Title: nrp1a Neuropilin-1a, Danio rerio [Q8QFX6]

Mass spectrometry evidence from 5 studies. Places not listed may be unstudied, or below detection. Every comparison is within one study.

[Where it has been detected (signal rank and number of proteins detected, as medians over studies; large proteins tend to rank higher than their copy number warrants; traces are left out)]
brain [#300 of 800 (1 study)]
retina [#760 of 1300 (1 study)]
atrium [#3300 of 5300 (1 study)]
PAC2 cells [#4200 of 6400 (1 study)]
embryo [#4900 of 7700 (1 study)]